# Os06g0115500, 60S ribosomal protein L13 in Oryza sativa

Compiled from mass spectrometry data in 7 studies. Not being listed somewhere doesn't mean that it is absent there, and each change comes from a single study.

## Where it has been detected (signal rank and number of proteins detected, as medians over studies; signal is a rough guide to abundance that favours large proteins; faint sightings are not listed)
  seed	no. 720 of 6000 (1 study)
  leaf	no. 1600 of 6800 (4 studies, 600 to 5100)
  cultured cells	no. 870 of 1900 (1 study)
  seedling	no. 1500 of 4200 (1 study)
  shoot (Oryza sativa with Rhizoctonia solani)	no. 2100 of 4300 (1 study)
  shoot	no. 2500 of 4300 (1 study)

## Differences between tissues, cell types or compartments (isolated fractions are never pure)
  seed vs leaf [Oryza sativa]: 4.1× higher (n=3)